== Mus musculus Rcn3, Reticulocalbin-3 ==

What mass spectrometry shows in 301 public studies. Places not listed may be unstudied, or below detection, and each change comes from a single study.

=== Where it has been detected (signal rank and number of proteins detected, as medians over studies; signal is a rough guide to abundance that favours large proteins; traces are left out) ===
- calvarial osteoblasts | no. 83 of 4800 (1 study)
- lung fibroblasts | no. 230 of 7100 (1 study)
- orthotopic ovarian tumor | no. 83 of 930 (1 study)
- skin fibroblasts | no. 240 of 5400 (1 study)
- lymph node fibroblastic reticular cells | no. 220 of 2800 (1 study)
- colon (Mus musculus with Citrobacter rodentium) | no. 310 of 4700 (1 study)
- cardiac outflow tract | no. 380 of 6200 (1 study)
- pericytes | no. 360 of 5000 (1 study)
- aorta | no. 330 of 2800 (6 studies, 250 to 610)
- granulosa cells | no. 370 of 3200 (1 study)
- forepaw | no. 390 of 3500 (1 study)
- calvaria | no. 470 of 4600 (1 study)
- 3T3-L1 adipocytes | no. 390 of 3000 (1 study)
- sciatic nerve | no. 530 of 5500 (6 studies, 220 to 2100)
- skin | no. 380 of 2600 (4 studies, 160 to 1000)
- aortic arch | no. 340 of 1900 (2 studies, 330 to 350)
- Y1 cells | no. 460 of 3400 (1 study)
- periodontal ligament | no. 180 of 500 (1 study)
- pulmonary artery smooth muscle cells | no. 400 of 2200 (1 study)
- pancreatic epithelial cells | no. 640 of 5400 (1 study)
- tendon | no. 530 of 3600 (1 study)
- NIH-3T3 cells | no. 600 of 4600 (8 studies, middle half 460 to 910)
- cardiac endothelial cells | no. 420 of 2100 (1 study)
- back skin | no. 560 of 3600 (1 study)
- embryonic fibroblasts | no. 720 of 5500 (23 studies, middle half 480 to 1200)
- ovary | no. 910 of 6900 (2 studies, 820 to 1000)
- diaphragm | no. 890 of 6100 (1 study)
- paw skin | no. 970 of 6900 (2 studies, 560 to 1400)
- fibroblasts | no. 980 of 6400 (2 studies, 690 to 1300)
- intestine | no. 1100 of 7800 (2 studies, 330 to 1800)
- cortical cultures | no. 410 of 1100 (1 study)
- femur | no. 790 of 3700 (2 studies, 56 to 1500)
- gonadal adipose tissue | no. 1000 of 6400 (1 study)
- thoracic aorta | no. 880 of 4400 (2 studies, 370 to 1400)
- cortical astrocytes | no. 1100 of 6500 (1 study)
- subcutaneous white adipose tissue | no. 1100 of 6100 (3 studies, 570 to 1400)
- large intestine | no. 1200 of 7300 (1 study)
- muscle-tendon junction | no. 870 of 3400 (1 study)
- tenocytes | no. 1200 of 6200 (1 study)
- stomach | no. 1300 of 7700 (3 studies, 370 to 1900)
- forearm bone | no. 1300 of 6400 (1 study)
- cochlea | no. 590 of 1300 (1 study)
- epididymal white adipose tissue | no. 1300 of 6200 (3 studies, 1000 to 1400)
- blood plasma | no. 910 of 2400 (1 study)
- somites | no. 1600 of 7500 (1 study)
- spermatogonia | no. 1600 of 7300 (1 study)
- trachea | no. 700 of 1300 (1 study)
- small mesenteric artery | no. 640 of 1100 (1 study)
- posterior presomitic mesoderm | no. 1700 of 7400 (1 study)
- abscess interface (Mus musculus with Staphylococcus aureus) | no. 920 of 2200 (1 study)
- Neuro-2a cells | no. 1600 of 6900 (3 studies, 950 to 1900)
- anterior presomitic mesoderm | no. 1700 of 7500 (1 study)
- lens | no. 1100 of 3100 (2 studies, 740 to 1500)
- alveolar type 2 cells | no. 1200 of 3700 (1 study)
- adipose tissue | no. 1600 of 6500 (1 study)
- neural stem cells | no. 1600 of 6000 (2 studies, 1100 to 2100)
- C2C12 myoblasts | no. 860 of 1700 (1 study)
- pelvis | no. 1600 of 6100 (1 study)
- gonadal white adipocytes | no. 1900 of 7600 (1 study)
- primary myoblasts | no. 1600 of 5000 (2 studies, 1100 to 2100)
- skeletal muscle | no. 1400 of 3800 (8 studies, middle half 920 to 1700)
- spleen | no. 1900 of 7000 (10 studies, middle half 1800 to 2800)
- colon | no. 1500 of 4400 (8 studies, middle half 1100 to 1800)
- tail tendon | no. 1100 of 2300 (1 study)
- back skin dermis | no. 1000 of 1900 (1 study)
- neuroblastoma tumor | no. 2200 of 8200 (2 studies, 1900 to 2500)
- soleus muscle | no. 1700 of 4500 (4 studies, 500 to 2400)
- lung | no. 2000 of 6300 (15 studies, middle half 1500 to 2400)
- T cells | no. 2200 of 7400 (1 study)
- dorsal root ganglion | no. 2300 of 7900 (3 studies, 1700 to 2800)
- neocortex | no. 1800 of 5100 (1 study)
- tibialis anterior muscle | no. 1400 of 3000 (1 study)
- Pfa1 cells | no. 1700 of 4100 (1 study)
- kidney abscess (Mus musculus with Staphylococcus aureus) | no. 1200 of 2100 (1 study)
- testis | no. 2100 of 5900 (5 studies, 1400 to 4000)
- liver endothelial cells | no. 1700 of 4100 (1 study)
- Pfa1 embryonic fibroblasts | no. 1400 of 2800 (1 study)
- mammary xenograft tumor (Homo sapiens with Mus musculus) | no. 2500 of 8100 (1 study)
- brain endothelial cells | no. 1700 of 3700 (2 studies)
- bone marrow | no. 2200 of 6200 (3 studies, 1500 to 2500)
- neural progenitor cells | no. 1900 of 4600 (2 studies, 640 to 3200)
- Hoxb8-FL cells | no. 1500 of 2600 (1 study)
- heart | no. 2000 of 4800 (12 studies, middle half 1400 to 3100)
- C2C12 myotubes | no. 1800 of 3700 (4 studies, 540 to 2300)
- aortic root | no. 1500 of 2400 (1 study)
- ear dermis | no. 1300 of 2000 (1 study)
- superior mesenteric artery | no. 1500 of 2400 (1 study)
- small intestine | no. 2400 of 6000 (2 studies, 1100 to 3600)
- heart left ventricle | no. 1600 of 2900 (1 study)
- circle of Willis | no. 1900 of 4000 (1 study)
- left atrium | no. 2300 of 5500 (1 study)
- lung tumor | no. 2200 of 5000 (2 studies, 2000 to 2400)
- retinal progenitor cells | no. 2100 of 4700 (1 study)
- cecum | no. 2000 of 4200 (1 study)
- brown adipose tissue | no. 2400 of 6000 (5 studies, 1800 to 4600)
- embryonic cerebral cortex | no. 2500 of 6200 (2 studies, 2400 to 2600)
- proximal colon | no. 2500 of 5900 (1 study)
- right atrium | no. 2400 of 5500 (1 study)
- ileum | no. 2600 of 6100 (1 study)
- embryo head | no. 2800 of 7400 (1 study)
- distal colon | no. 2600 of 6000 (1 study)
- embryonic stem cells | no. 2500 of 5600 (11 studies, middle half 1400 to 3100)
- splenic red pulp macrophages | no. 2900 of 6400 (1 study)
- MIN6 cells | no. 3300 of 8300 (1 study)
- cortico-hippocampal neurons | no. 2300 of 3800 (1 study)
- hepatocytes | no. 2700 of 5300 (2 studies, 2200 to 3100)
- cultured microglia | no. 3100 of 7000 (1 study)
- pancreatic islets | no. 3100 of 7200 (4 studies, 1900 to 3500)
- liver sinusoidal endothelial cells | no. 3000 of 6500 (1 study)
- E0771 cells | no. 2900 of 6000 (1 study)
- embryo | no. 2800 of 5700 (1 study)
- head | no. 2900 of 5800 (1 study)
- quadriceps muscle | no. 2600 of 4700 (2 studies, 2200 to 3000)
- left ventricle | no. 2700 of 4700 (4 studies, 1100 to 3300)
- liver | no. 3200 of 6400 (27 studies, middle half 2800 to 4000)
- muscle | no. 2300 of 3500 (1 study)
- MEF cells | no. 2900 of 5100 (1 study)
- cytotoxic T cells | no. 3300 of 6700 (4 studies, 3100 to 3800)
- right ventricle | no. 2800 of 4800 (4 studies, 1400 to 3200)
- brain | no. 3400 of 6700 (4 studies, 1600 to 5000)
- kidney | no. 3300 of 6300 (14 studies, middle half 1800 to 3700)
- CD8+ T cells | no. 3500 of 7100 (3 studies, 2700 to 4100)
- bone marrow-derived macrophages | no. 3700 of 7800 (3 studies, 3400 to 3900)
- astrocytes | no. 3500 of 6800 (2 studies, 3100 to 3800)
- visceral adipose tissue | no. 4000 of 8700 (1 study)
- CLU177 cells | no. 2800 of 4100 (1 study)
- ML-1 cells | no. 3800 of 7000 (1 study)
- gastruloids | no. 3300 of 5000 (1 study)
- bone marrow inflammatory monocytes | no. 3900 of 6700 (1 study)
- NSC-34 cells | no. 3800 of 6300 (1 study)
- cortical neurons | no. 3500 of 5500 (3 studies, 2100 to 4800)
- Th2 cells | no. 4000 of 7100 (1 study)
- subcutaneous adipose tissue | no. 4700 of 8700 (1 study)
- B16-F10 cells | no. 4600 of 7400 (1 study)
- C2C12 cells | no. 4600 of 7200 (1 study)
- thymus | no. 5000 of 7900 (2 studies, 4900 to 5200)
- cerebral cortex | no. 4700 of 6800 (1 study)
- pancreas | no. 5000 of 7400 (2 studies, 4800 to 5200)
- glomeruli | no. 5900 of 9700 (1 study)
- B cells | no. 5200 of 7500 (1 study)

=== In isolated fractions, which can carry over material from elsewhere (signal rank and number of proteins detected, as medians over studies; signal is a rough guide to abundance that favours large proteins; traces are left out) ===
- mesothelial cells, membranes | no. 50 of 6000 (1 study)
- dental epithelium, nucleus | no. 59 of 2000 (1 study)
- embryonic fibroblasts, membranes | no. 200 of 3700 (1 study)
- mesothelial cells, cytosol | no. 320 of 4200 (1 study)
- primary myoblasts, cytoplasm | no. 310 of 3800 (1 study)
- fibroblasts, culture medium | no. 240 of 1900 (2 studies, 140 to 330)
- dental epithelium, cytoplasm | no. 180 of 790 (1 study)
- hepatic stellate cells, membranes | no. 500 of 3900 (1 study)
- hepatic stellate cells, cytosol | no. 480 of 3100 (1 study)
- tail tendon, soluble fraction | no. 480 of 2600 (1 study)
- Engelbreth-Holm-Swarm sarcoma, extracellular matrix | no. 450 of 1600 (1 study)
- pancreas, soluble fraction | no. 880 of 4000 (1 study)
- embryonic stem cells, mitotic chromosomes | no. 790 of 3100 (1 study)
- brain microvessels, microvascular fragments | no. 1900 of 9100 (1 study)

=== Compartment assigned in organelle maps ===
- endoplasmic reticulum | cortical neurons, primary neurons
- endoplasmic reticulum and golgi apparatus | E14TG2a cells

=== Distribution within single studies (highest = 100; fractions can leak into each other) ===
- tendon 100, muscle-tendon junction 36, skeletal muscle 10
- cultured microglia 100, BV-2 cells 6
- subcutaneous white adipose tissue 100, gonadal adipose tissue 49, large intestine 35, stomach 35, down to liver 16
- sciatic nerve 100, paw skin 74, dorsal root ganglion 37, dorsal spinal cord 4
- fractions of neural stem cells: whole 100, nucleus 75, cytosol 44

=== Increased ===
- Lactobacillus reuteri lysate vs untreated, day 8 of differentiation — 3T3-L1 adipocytes differentiated in culture — 1.6x (n=4)
- trametinib plus nintedanib (3 days) vs untreated — secreted proteins in concentrated culture supernatant of mouse 9091 pancreatic cancer cells — 3.4x (n=3)
- trametinib plus nintedanib (7 days) vs untreated — secreted proteins in concentrated culture supernatant of mouse 9091 pancreatic cancer cells — 10x (n=3)
- angiotensin II infusion vs saline — aorta segments of adult male Apoe-/- mice — 3x (n=48)
- angiotensin II infusion vs saline — aorta segments of adult male Ldlr-/- mice — 2.1x (n=48)
- high-fat diet vs regular chow diet, 6 months — aorta of Ldlr-deficient mice — 1.8x (n=4)
- angiotensin II infusion vs no angiotensin II, in control mice — whole aorta of Srf-floxed mice treated with tamoxifen — 1.6x (n=6)
- TLR9 ligand added vs none, in wild-type B cells stimulated with anti-IgM and anti-CD40 — splenic CD23+ B cells from mice, purified and stimulated in vitro — 1.3x (n=4)
- TLR9 ligand added vs none, in Rock1 knockout B cells stimulated with anti-IgM and anti-CD40 — splenic CD23+ B cells from mice, purified and stimulated in vitro — 1.3x (n=4)
- high-fat diet vs normal chow diet — interscapular brown adipose tissue of mice — 1.6x (n=4)
- Psme3 siRNA vs control luciferase siRNA — mouse C2C12 myoblast cells — 1.7x (n=2)
- Zbed6 knockout vs wild type — C2C12 mouse myoblast cells — 2.4x
- T-cadherin siRNA vs control siRNA — C2C12 mouse myotubes — 1.8x (n=4)
- neonatal vs normal-hearing adult — cochleae of male BALB/c mice vs cochleae of adult male BALB/c mice — 4.7x (n=3)
- CYLD-deficient vs wild-type, day 3 of reprogramming — mouse embryonic fibroblasts and early iPSC colonies during reprogramming with Yamanaka factors — 2.2x (n=3)
- serum/LIF steady state vs 2iL ground state — mouse E14Tg2a embryonic stem cells — quantified only in SL steady state (n=3)
- epiblast-like stem cells (72 h) vs 2iL ground state — mouse E14Tg2a embryonic stem cells — quantified only in EpiLSC (n=3)
- 2iL to serum/LIF for 3 days vs 2iL — mouse E14Tg2a embryonic stem cells — quantified only in SL day 3 (n=3)
- 2iL to serum/LIF for 7 days vs 2iL — mouse E14Tg2a embryonic stem cells — quantified only in SL day 7 (n=3)
- 8 weeks high-fat diet vs 8 weeks regular chow — epididymal visceral white adipose tissue of mice — 3.6x (n=5)
- 4 weeks high-fat diet then 4 weeks chow vs 8 weeks regular chow — epididymal visceral white adipose tissue of mice — 3.6x (n=5)
- Elp3 knockout vs control, both DMSO — mouse EPP2 pancreatic cancer cells with doxycycline-induced Cas9 — 2.5x (n=5)
- 50 nM rapamycin (40 h) vs DMSO in control cells — mouse EPP2 pancreatic cancer cells with doxycycline-induced Cas9 — 3.2x (n=5)
- 50 nM rapamycin (40 h) vs DMSO in Ctu1 knockout cells — mouse EPP2 pancreatic cancer cells with doxycycline-induced Cas9 — 1.5x (n=5)
- Bud23 knockout (Mck-Cre) vs Cre-negative littermate control — hearts of 26-day-old Bud23 fl/fl mice — quantified only in Bud23 knockout (n=3)
- heterozygous Chchd10 mutant knock-in vs wild type — heart tissue of mice — 2.1x (n=4)
- AAV wild-type Rbm20 vs PBS, in wild-type mice — hearts of mice — 1.9x (n=4)
- unilateral ureteral obstruction vs sham operation — kidney of adult mice — 110x (n=5)
- liver-specific Uox knockout vs control — kidney of mice with hepatocyte-specific Uox deletion and control mice — 2.6x (n=6)
- CDAHFD vs regular chow — liver of mice — 1.6x (n=6)
- CCl4 vs olive oil control — liver of male C57BL/6 mice — 3.4x (n=3)
- hepatocyte Tsc1 knockout with RagA GTP vs wild type — livers of adult female mice after 24 h fasting — 2.3x (n=4)
- advanced NASH (fibrotic) vs normal — liver of mice — 2.8x (n=8)
- hepatocyte-specific Atg7 knockout vs control — cytoplasmic fraction of livers from 3-month-old C57BL/6 mice — 3.8x
- hepatocyte Atg7 knockout with p62 S351A vs control — cytoplasmic fraction of livers from 3-month-old C57BL/6 mice — 5.4x
- C26 tumour-bearing cachexia vs PBS control, both vehicle-treated — liver of adult male CD2F1 mice — 1.7x (n=4)
- fast food-mimicking diet vs low-fat diet, both at 22 °C for 24 weeks — liver of adult male mice — 2.1x (n=6)
- high-fat diet vs normal chow diet — liver of mice — 1.6x (n=8)
- bleomycin-induced fibrosis at day 28 vs healthy day 0 — lung tissue of mice — 2.1x (n=4)
- bleomycin vs saline, in Vcan heterozygous mice — lung tissue of mice — 13x (n=3)
- bleomycin (21 days) vs PBS, in wild type — lung of adult C57BL/6J mice — 1.5x (n=3)
- IL-4 vs untreated — cultured primary mouse mast cells — quantified only in IL-4 (n=4)
- IL-4 and IL-33 vs untreated — cultured primary mouse mast cells — quantified only in IL-4 + IL-33 (n=4)
- tirapazamine-resistant subline (kept in 5 µM tirapazamine) vs parental line — mouse MH22a hepatoma cells — 1.6x (n=3)
- beta-cell Vps41 knockout vs floxed control — pancreatic islets of female mice — 2x (n=3)
- treated vs untreated — proximal colon of mice — 1.6x (n=8)
- Pkp2 conditional knockout vs control — right ventricle of mice — 2.7x (n=5)
- high-fat diet, L-NAME and chronic hypoxia vs standard chow diet — right ventricle of adult mice — 1.6x (n=4)
- Tekt5 knockout vs wild type — epididymal spermatozoa of adult C57BL/6J mice — 15x (n=3)
- smooth muscle-specific LRP1 knockout vs wild type — superior mesenteric artery of 14-week-old mice — 12x (n=4)
- human aromatase overexpression (AROM+) vs wild type — testis of 11-month-old male mice — 4.7x (n=3)
- NHWD870 (4 mg/kg, 3 weeks) vs untreated — testis of six-week-old male C57 mice — 1.3x (n=3)

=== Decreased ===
- low-quality vs standard-quality feeder layer, medium at 6 h — conditioned medium of lethally irradiated mouse 3T3-J2 fibroblast feeder cells — 1.7x (n=3)
- anti-IgM (40 h) vs naive — B cells purified from lymph nodes of adult C57BL/6 mice — 2.6x (n=3)
- anti-IgM + anti-CD40 (40 h) vs naive — B cells purified from lymph nodes of adult C57BL/6 mice — 11x (n=3)
- anti-IgM + anti-CD40 + IL-4 (40 h) vs naive — B cells purified from lymph nodes of adult C57BL/6 mice — 1.9x (n=3)
- CD3/CD28 stimulation for 48 h vs not stimulated, Foxk1 knockout — CD8+ T cells from wild-type mice — 2.9x (n=4)
- Usp30 knockout vs wild type, IL-2 maintained — in vitro activated cytotoxic T lymphocytes from mouse, maintained in IL-2 — 2.1x (n=4)
- Usp30 knockout vs wild type, both restimulated with anti-CD3 for 4.5 h — in vitro activated cytotoxic T lymphocytes from mouse, maintained in IL-2 — 1.7x (n=4)
- oxaliplatin (25 uM, 48 h) vs vehicle — cultured dorsal root ganglion explants of adult wild-type mice — 1.5x (n=4)
- day 3 vs day 0 of reprogramming, wild-type — mouse embryonic fibroblasts and early iPSC colonies during reprogramming with Yamanaka factors — 2.1x (n=3)
- day 3 vs day 0 of reprogramming, CYLD-deficient — mouse embryonic fibroblasts and early iPSC colonies during reprogramming with Yamanaka factors — 1.7x (n=3)
- Clpp knockout vs control, both with non-targeting siRNA — immortalized mouse embryonic fibroblasts — 4.3x (n=3)
- Lonp1 siRNA knockdown (48 h) vs non-targeting siRNA — immortalized mouse embryonic fibroblasts — 2x (n=3)
- Clpp knockout plus Lonp1 knockdown vs control — immortalized mouse embryonic fibroblasts — 6.6x (n=3)
- 48 h vs 0 h — mouse embryonic stem cell-derived gastruloids — 2.2x (n=3)
- 72 h vs 0 h — mouse embryonic stem cell-derived gastruloids — 1.9x (n=3)
- 96 h vs 0 h — mouse embryonic stem cell-derived gastruloids — 1.9x (n=3)
- 4 weeks vs 1 week of age — kidney of C57BL/6J mice — 3.6x (n=10)
- postnatal day 30 vs postnatal day 1, wild type — whole lenses of postnatal day 30 C57BL/6J mice vs whole lenses of postnatal day 1 C57BL/6J mice — 1.4x (n=3)
- NPLC0393 vs no NPLC0393, both with CCl4 — liver of male C57BL/6 mice — 2.1x (n=3)
- 4 weeks vs 1 week of age — liver of C57BL/6J mice — 2.6x (n=10)
- 32 °C vs 37 °C, both in 350 mOsm/l medium — quiescent primary lung fibroblasts from mice, grown to confluence in culture — 1.4x (n=2)
- day 21 vs day 7 of osteogenic differentiation — matrix vesicles isolated from extracellular matrix of MC3T3-E1 mouse osteoblast cultures — 1.6x (n=3)
- Tmed6 knockdown vs control — mouse MIN6 pancreatic beta-cells — 1.7x (n=4)
- valinomycin vs vehicle — mouse NIH-3T3 fibroblasts — 2.3x (n=3)
- 14-week-old vs 4-week-old females — paw skin (dermis and epidermis) of C57BL/6J mice — 3x (n=4)
- 24 h 2D culture of primary hepatocytes vs whole liver — primary hepatocytes isolated from liver of adult male C57BL/6NTac mice and 2D-cultured vs liver of adult male C57BL/6NTac mice — quantified only in Liver (n=8)
- round spermatids vs late diplotene spermatocytes — sorted male germ cells from mouse testis — 5.2x (n=3)
- 14-week-old vs 4-week-old females — sciatic nerve of C57BL/6J mice — 1.6x (n=3)
- p300/CBP double knockout (day 5) vs wild type — tibialis anterior skeletal muscle of adult mice — 1.5x (n=3)
- old vs young — back skin of mice — 1.5x (n=4)
- imiquimod with vehicle gel vs vehicle gel only — back skin of adult mice — 2.1x (n=6)
- zygotene vs leptotene spermatocytes — sorted male germ cells from mouse testis — 2.4x (n=3)
- 5% protein vs 20% protein diet, both high-carbohydrate, wild type — white adipose tissue of mice — 1.8x (n=4)

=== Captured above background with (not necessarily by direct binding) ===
- Twinkle-K320E-APEX2 vs empty vector — APEX2 proximity-labelling streptavidin pull-downs from mouse C2C12 myoblasts — quantified only in K320E-APEX2 (n=3)
- EU-labelled vs no-EU control, 6 h of NANOG degradation — EU-RNA click-chemistry pull-downs from mouse embryonic stem cells — quantified only in EU 6 h (n=3)
- B2 SINE 5' fragment RNA pull-down vs biotin-only pull-down — sciatic nerve axoplasm of mice, pulled down with biotinylated RNA — 3.3x (n=3)
- B2 SINE 3' fragment RNA pull-down vs biotin-only pull-down — sciatic nerve axoplasm of mice, pulled down with biotinylated RNA — 3.4x (n=3)

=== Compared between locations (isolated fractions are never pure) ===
- brain capillary fraction vs whole brain lysate — Mus musculus — 7.4x higher (n=4)
- dorsal spinal cord vs dorsal root ganglia — Mus musculus — 8.3x lower (n=6)
- kidney vs liver, ZT4 — Mus musculus nuclear extract — 3.9x higher (n=3)
- lung vs kidney — Mus musculus — quantified only in lung (n=3)
- lung vs liver, ZT7 — Mus musculus nuclear extract — 7.5x higher (n=3)
- pDC vs cDC1 — Mus musculus — 2.7x higher (n=4)
- tendon vs central muscle — soleus muscle of mice, dissected into parts — 9.5x higher (n=4)
- tendon vs muscle-tendon junction — soleus muscle of mice, dissected into parts — 2.7x higher (n=4)